# Homo sapiens FAS-associated factor 2 (FAF2) (entries 1 to 242 of 968)

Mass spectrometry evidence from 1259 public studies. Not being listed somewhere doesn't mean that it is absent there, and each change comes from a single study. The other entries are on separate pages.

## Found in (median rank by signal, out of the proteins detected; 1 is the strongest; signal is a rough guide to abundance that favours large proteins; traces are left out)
* HEK293T cells (Homo sapiens with Severe acute respiratory syndrome coronavirus 2) — no. 290 of 5200 (1 study)
* bladder cancer cell lines — no. 330 of 4900 (1 study)
* CaOV3 cells — no. 400 of 5000 (1 study)
* NCI-H660 cells — no. 550 of 9500 (1 study)
* OVSAHO cells — no. 400 of 5000 (1 study)
* MNT-1 cells — no. 460 of 5800 (2 studies, 320 to 610)
* MKN45 cells — no. 300 of 2400 (1 study)
* HBLAK cells — no. 310 of 2400 (1 study)
* NUGC-4 cells — no. 340 of 2300 (1 study)
* cultured adipocytes — no. 570 of 6000 (1 study)
* Huh7 cells (Homo sapiens with Dengue virus) — no. 320 of 1800 (1 study)
* N/TERT-1 keratinocytes — no. 620 of 6900 (1 study)
* myospheres — no. 380 of 2500 (1 study)
* patient-derived tumoroids — no. 620 of 6600 (1 study)
* HFE145 cells — no. 380 of 2400 (1 study)
* hTERT-BJ-5ta fibroblasts — no. 390 of 2300 (1 study)
* KYSE-270 cells — no. 730 of 8300 (1 study)
* organotypic epidermis — no. 670 of 6700 (1 study)
* JHOC-5 cells — no. 680 of 6900 (2 studies, 650 to 700)
* H4 cells — no. 590 of 5100 (1 study)
* intestinal epithelial cell monolayers — no. 620 of 5500 (1 study)
* cultured cancer cells — no. 760 of 8300 (1 study)
* jejunal enteroids — no. 690 of 6700 (1 study)
* embryoid bodies — no. 720 of 7200 (1 study)
* OV231 cells — no. 740 of 7200 (1 study)
* RH36 cells — no. 580 of 4300 (1 study)
* NIH:OVCAR-3 cells — no. 630 of 4900 (1 study)
* SU.86.86 cells — no. 820 of 7900 (1 study)
* 1411H cells — no. 420 of 2100 (1 study)
* Patu-T cells — no. 490 of 2800 (1 study)
* C-28/I2 cells — no. 590 of 3800 (1 study)
* Huh7 cells (Homo sapiens with Zika virus) — no. 410 of 1800 (1 study)
* HMC3 cells — no. 870 of 8100 (2 studies, 640 to 1100)
* medulloblastoma tumor — no. 880 of 8300 (1 study)
* A549 cells (Homo sapiens with Human adenovirus C serotype 5) — no. 740 of 5600 (1 study)
* H441 cells — no. 870 of 7600 (3 studies, 790 to 880)
* KURAMOCHI cells — no. 710 of 5100 (1 study)
* MFM223 and MDA-MB-231 cells — no. 850 of 6900 (1 study)
* HSMM-C3 cells — no. 660 of 4100 (1 study)
* LM3 cells — no. 740 of 5300 (1 study)
* TT cells — no. 920 of 8100 (1 study)
* Huh7 cells (Homo sapiens with Poliovirus) — no. 430 of 1800 (1 study)
* SK-MEL-2 cells — no. 830 of 6600 (1 study)
* adipocytes — no. 570 of 3000 (1 study)
* PEO1 cells — no. 820 of 6300 (1 study)
* CuFi-5 cells — no. 640 of 3700 (1 study)
* MCF7-TR cells — no. 590 of 3100 (1 study)
* OVCAR-3 cells — no. 900 of 7300 (3 studies, 760 to 2100)
* limbal epithelial stem cells — no. 680 of 4100 (1 study)
* Panc-1 cells — no. 790 of 5600 (8 studies, middle half 680 to 1300)
* iPSC-derived midbrain progenitor cells — no. 870 of 6700 (1 study)
* pancreatic cancer cells — no. 850 of 6300 (3 studies, 430 to 890)
* HEK293T cells (Homo sapiens with Human immunodeficiency virus 2) — no. 310 of 820 (1 study)
* BPH1 cells — no. 430 of 1600 (1 study)
* Huh7 cells — no. 910 of 7000 (12 studies, middle half 500 to 1100)
* SK-MEL-239 cells — no. 740 of 4700 (1 study)
* GSC456 glioblastoma stem cells — no. 910 of 7000 (1 study)
* prostate cancer cells — no. 1000 of 8400 (2 studies, 650 to 1400)
* valve interstitial cells — no. 960 of 7600 (1 study)
* LPS141 cells — no. 910 of 6600 (1 study)
* 1321N1 cells — no. 1200 of 11000 (1 study)
* BxPC-3 cells — no. 670 of 3300 (3 studies, 670 to 1400)
* hepatic stellate cells — no. 930 of 6400 (1 study)
* HBEC3-KT cells — no. 790 of 4600 (1 study)
* testis — no. 720 of 3900 (2 studies, 620 to 820)
* enteroids — no. 930 of 6300 (1 study)
* WM239A cells — no. 1000 of 7200 (1 study)
* Calu-3 cells — no. 1000 of 7400 (2 studies, 910 to 1100)
* cytotrophoblast progenitor cells — no. 640 of 2900 (1 study)
* ES-2 cells — no. 820 of 4800 (1 study)
* OECM-1 cells — no. 970 of 6700 (1 study)
* A549-ACE2 cells (Homo sapiens with Severe acute respiratory syndrome-related coronavirus) — no. 900 of 5700 (1 study)
* lentoid bodies — no. 1100 of 8700 (1 study)
* CHME3 cells — no. 730 of 3800 (1 study)
* epidermal keratinocytes — no. 650 of 2900 (3 studies, 640 to 2500)
* glioblastoma primary cells — no. 670 of 3200 (1 study)
* pericytes — no. 960 of 6500 (1 study)
* UPMD2 cells — no. 670 of 3200 (1 study)
* induced hepatocytes — no. 930 of 5900 (1 study)
* ERα-CALUX cells — no. 830 of 4700 (1 study)
* GAMG cells — no. 1000 of 7000 (2 studies, 670 to 1400)
* trophectoderm-like cells — no. 1200 of 8600 (1 study)
* 293T cells — no. 920 of 5400 (2 studies, 660 to 1200)
* HSC-6 cells — no. 710 of 3200 (1 study)
* gastric cancer cell lines — no. 1100 of 7500 (1 study)
* UM-UC-3 cells — no. 810 of 4100 (2 studies, 780 to 830)
* medulloblastoma — no. 1100 of 7700 (2 studies, 850 to 1400)
* 143B cells — no. 850 of 4500 (1 study)
* D283 Med cells — no. 1200 of 9600 (1 study)
* NBL-S cells — no. 790 of 3900 (1 study)
* PC-3 cells — no. 1000 of 6400 (9 studies, middle half 860 to 1100)
* MDA-MB-435 cells — no. 570 of 2000 (1 study)
* ACH-3P cells — no. 650 of 2600 (1 study)
* A1847 cells — no. 850 of 4400 (1 study)
* A549 cells (Homo sapiens with Influenza B virus) — no. 930 of 5300 (1 study)
* skeletal muscle myotubes — no. 750 of 3400 (2 studies, 460 to 1000)
* Ewing sarcoma xenograft tumors (Homo sapiens with Mus musculus) — no. 960 of 5600 (1 study)
* SNU-C5 cells (Homo sapiens with Escherichia coli) — no. 1200 of 9100 (1 study)
* RD cells — no. 1100 of 7700 (2 studies, 650 to 1600)
* VCaP cells — no. 1000 of 6300 (2 studies, 990 to 1100)
* HLE-B3 cells — no. 880 of 4600 (1 study)
* OVCAR-8 cells — no. 1000 of 6000 (3 studies, 970 to 1100)
* VM-Cub-1 cells — no. 640 of 2400 (1 study)
* SaOS-2 cells — no. 960 of 5400 (2 studies, 700 to 1200)
* LS1034 cells — no. 1200 of 7900 (1 study)
* Huh7 cells (Homo sapiens with MERS coronavirus) — no. 1100 of 6900 (1 study)
* iPSC-derived neural cells — no. 1200 of 8300 (1 study)
* HEK293A cells — no. 870 of 4400 (1 study)
* glioma stem cells — no. 1100 of 7000 (3 studies, 770 to 1700)
* Calu-3 cells (Homo sapiens with Severe acute respiratory syndrome coronavirus 2) — no. 1100 of 7400 (4 studies, 970 to 1300)
* NCI-H1650 cells — no. 770 of 3300 (1 study)
* DU145 cells — no. 1000 of 6200 (2 studies, 820 to 1300)
* DAOY cells — no. 1000 of 5900 (2 studies, 890 to 1200)
* CHP-212 cells — no. 580 of 1900 (1 study)
* bronchial epithelial cells (Homo sapiens with Severe acute respiratory syndrome-related coronavirus) — no. 980 of 5400 (1 study)
* 293T cells (Homo sapiens with Severe acute respiratory syndrome coronavirus 2) — no. 1200 of 7600 (1 study)
* DKFZ-BT66 cells — no. 1000 of 5700 (1 study)
* HUVEC-CS cells — no. 1000 of 5900 (1 study)
* prostate cancer organoids — no. 1100 of 7100 (1 study)
* bronchial epithelial cells (Homo sapiens with Severe acute respiratory syndrome coronavirus 2) — no. 980 of 5400 (1 study)
* A549 cells — no. 1100 of 6300 (28 studies, middle half 880 to 1400)
* A549-hACE2 cells (Homo sapiens with Severe acute respiratory syndrome coronavirus 2) — no. 1100 of 6700 (1 study)
* BT40 cells — no. 920 of 4600 (1 study)
* myotubes — no. 830 of 3700 (2 studies, 620 to 1000)
* BEAS-2B cells — no. 980 of 5100 (2 studies, 900 to 1100)
* glioblastoma stem cells — no. 740 of 2900 (2 studies, 320 to 1200)
* NCH82 cells — no. 700 of 2600 (1 study)
* pericytes (Homo sapiens with Severe acute respiratory syndrome coronavirus 2) — no. 1100 of 6500 (1 study)
* pericytes (Homo sapiens with Human immunodeficiency virus 1 with Severe acute respiratory syndrome coronavirus 2) — no. 1100 of 6500 (1 study)
* NCI-H23 cells — no. 1000 of 5400 (2 studies, 990 to 1100)
* Caco-2 cells — no. 970 of 4900 (6 studies, 800 to 3600)
* skin tumor — no. 1100 of 6500 (1 study)
* gingival epithelial cells — no. 470 of 1100 (1 study)
* SNU-C5 cells — no. 1300 of 8000 (1 study)
* iPSC-derived astrocytes — no. 1200 of 6800 (4 studies, 550 to 2000)
* adrenal medulla — no. 690 of 2400 (1 study)
* intestinal organoid monolayers (Homo sapiens with microbial community) — no. 1100 of 6300 (1 study)
* PSN1 cells — no. 1300 of 8900 (1 study)
* LX-2 cells — no. 1200 of 7300 (2 studies, 1100 to 1300)
* granulosa cells — no. 890 of 4000 (4 studies, 520 to 1100)
* MO3.13 cells — no. 630 of 2000 (3 studies, 570 to 1300)
* A549-ACE2 cells — no. 1100 of 5700 (3 studies, 870 to 1100)
* BT12 cells — no. 690 of 2400 (1 study)
* A549-ACE2 cells (Homo sapiens with Severe acute respiratory syndrome coronavirus 2) — no. 1100 of 5700 (3 studies, 910 to 1100)
* Ewing sarcoma cells — no. 1200 of 7300 (1 study)
* Huh7 cells (Homo sapiens with Severe acute respiratory syndrome coronavirus 2) — no. 1100 of 5900 (2 studies, 910 to 1300)
* iPSC-derived cardioids — no. 960 of 4600 (1 study)
* retinal pigment epithelium — no. 1200 of 7100 (1 study)
* A549-hACE2 cells — no. 1200 of 6700 (1 study)
* glioblastoma cells — no. 1200 of 6400 (5 studies, 940 to 1700)
* SW480 cells — no. 1200 of 6700 (8 studies, middle half 1000 to 1300)
* HT-1080 cells — no. 1000 of 5000 (5 studies, 900 to 1700)
* SK-MEL-28 cells — no. 1200 of 7000 (2 studies, 1000 to 1400)
* Flp-In T-REx 293 cells — no. 1300 of 8300 (1 study)
* liver sinusoidal endothelial cells — no. 1200 of 6800 (1 study)
* IGROV1 cells — no. 1100 of 5200 (1 study)
* MCF-7 cells — no. 1000 of 4600 (31 studies, middle half 770 to 1300)
* MIA PaCa-2 cells — no. 1100 of 5200 (12 studies, middle half 880 to 1200)
* pancreatic stroma — no. 680 of 2000 (1 study)
* jejunal mucosa — no. 1200 of 6400 (1 study)
* Huh7 xenograft tumor (Homo sapiens with Mus musculus) — no. 1000 of 4400 (1 study)
* bone marrow mesenchymal stromal cells — no. 1100 of 4800 (2 studies, 980 to 1100)
* jejunal enterocytes — no. 1200 of 6200 (1 study)
* placenta barrier model — no. 1300 of 7000 (1 study)
* keratinocytes — no. 980 of 4100 (6 studies, 740 to 1700)
* KM12SM cells — no. 1300 of 6700 (1 study)
* WPMY-1 cells — no. 850 of 3100 (1 study)
* DKFZ-BT40 cells — no. 1200 of 5600 (1 study)
* PNT1A cells — no. 1100 of 5300 (1 study)
* LGG275 astrocytoma cells — no. 1100 of 5300 (1 study)
* MAST109 cells — no. 1400 of 8700 (1 study)
* urothelial tumoroids — no. 950 of 3800 (1 study)
* U251 cells — no. 1100 of 5400 (3 studies, 1100 to 1300)
* SCC-25 cells — no. 880 of 3300 (1 study)
* A549 cells (Homo sapiens with Simian adenovirus Y25 with Severe acute respiratory syndrome coronavirus 2) — no. 1300 of 6400 (1 study)
* fibroblasts (Homo sapiens with Murine respirovirus) — no. 1300 of 7300 (1 study)
* hESC-derived organoids — no. 1300 of 7200 (1 study)
* low-grade serous ovarian cancer cells — no. 920 of 3400 (1 study)
* U-87 MG cells — no. 1100 of 5200 (4 studies, 620 to 1300)
* BE(2)-C cells — no. 1200 of 5400 (2 studies, 1100 to 1300)
* synovial fibroblasts — no. 1200 of 6000 (1 study)
* MelJuSo cells — no. 1100 of 5000 (2 studies, 570 to 1700)
* UMRC-2 cells — no. 790 of 2400 (1 study)
* metastatic pancreatic ductal adenocarcinoma tumor — no. 1300 of 7000 (1 study)
* UPMM2 cells — no. 880 of 3000 (1 study)
* kidney tubular epithelial cells — no. 1500 of 9200 (1 study)
* HFF-1 cells (Homo sapiens with Human betaherpesvirus 5) — no. 1200 of 5100 (1 study)
* MCF10A cells — no. 1200 of 5600 (9 studies, middle half 1000 to 1400)
* UPMM3 cells — no. 920 of 3200 (1 study)
* Hs 578T cells — no. 1200 of 5800 (1 study)
* EGI-1 cells — no. 1200 of 5800 (1 study)
* LUHMES cells — no. 1100 of 4700 (2 studies, 720 to 1500)
* NCI-H2030 cells — no. 1200 of 5600 (2 studies, 1200 to 1300)
* SW1463 cells — no. 1500 of 8600 (1 study)
* HEK293T cells — no. 1200 of 5100 (48 studies, middle half 820 to 1400)
* 92-1 cells — no. 890 of 2900 (1 study)
* iPSC-derived midbrain dopaminergic neurons — no. 1400 of 6800 (2 studies, 1200 to 1500)
* CHLA-266 cells — no. 860 of 2700 (1 study)
* Ishikawa cells — no. 1200 of 5400 (2 studies, 1200 to 1300)
* LNCaP cells — no. 1200 of 5000 (8 studies, middle half 910 to 1300)
* exocrine pancreas — no. 1300 of 5800 (2 studies, 1200 to 1400)
* iPSC-derived endothelial cells — no. 1400 of 6700 (1 study)
* RPMI-8226 cells — no. 1300 of 6200 (2 studies, 660 to 2000)
* fibroblasts — no. 1300 of 5700 (6 studies, 860 to 3300)
* HGEK-16 gingival keratinocytes (Homo sapiens with Aggregatibacter actinomycetemcomitans) — no. 960 of 3300 (1 study)
* SH-SY5Y cells — no. 1400 of 7100 (15 studies, middle half 1200 to 1700)
* BT-20 cells — no. 1300 of 6000 (2 studies, 1100 to 1500)
* pancreatic stellate cells — no. 1100 of 4200 (1 study)
* HL-60 cells — no. 1200 of 5500 (4 studies, 980 to 3900)
* iPSC-derived cardiac cells — no. 1400 of 6800 (1 study)
* HCT116 cells — no. 1200 of 5100 (34 studies, middle half 950 to 1400)
* bone marrow stromal cells — no. 900 of 2800 (2 studies, 800 to 990)
* vertebra bone marrow — no. 1300 of 5400 (1 study)
* Mast97 cells — no. 1600 of 8700 (1 study)
* AC16 cells — no. 1400 of 6500 (2 studies, 1100 to 1600)
* H226 cells — no. 960 of 3100 (1 study)
* OE33 cells — no. 1200 of 4600 (2 studies, 760 to 1500)
* SW1990 cells — no. 1400 of 7000 (1 study)
* H1299 cells — no. 1500 of 7300 (3 studies, 1000 to 1600)
* A549 cells (Homo sapiens with Severe acute respiratory syndrome coronavirus 2) — no. 1100 of 4100 (4 studies, 1000 to 1600)
* proximal tubular epithelial cells — no. 1400 of 6400 (1 study)
* SEM cells — no. 1500 of 8100 (1 study)
* OV81.2 cells — no. 1500 of 7200 (1 study)
* LNCaP-abl cells — no. 740 of 1900 (1 study)
* iPSC-derived neurons — no. 1400 of 6800 (6 studies, 810 to 2000)
* endothelial colony forming cells — no. 1600 of 8300 (1 study)
* NLF cells — no. 1000 of 3600 (1 study)
* sperm — no. 1200 of 4500 (6 studies, 700 to 1500)
* T-REx-293 cells — no. 1500 of 7100 (2 studies, 1400 to 1500)
* skin organoid epidermis — no. 1500 of 7100 (1 study)
* iPSC-derived podocytes — no. 1000 of 3400 (1 study)
* cervical squamous cell carcinoma cells — no. 1400 of 6300 (1 study)
* KCNR cells — no. 1600 of 8700 (1 study)
* LNCaP AI cells — no. 1400 of 6700 (1 study)
* ML-2 cells — no. 1300 of 5800 (1 study)
* JeKo-1 cells — no. 1300 of 5500 (1 study)
* SF188 cells — no. 930 of 2800 (1 study)
* T24 cells — no. 1300 of 5700 (3 studies, 1100 to 1400)
* blood outgrowth endothelial cells — no. 1600 of 8300 (1 study)
* Burkitt lymphoma tumor — no. 1200 of 4900 (1 study)
* bronchial epithelial cells — no. 1200 of 4600 (2 studies, 940 to 1500)
* skin fibroblasts — no. 1100 of 4100 (9 studies, middle half 1000 to 1400)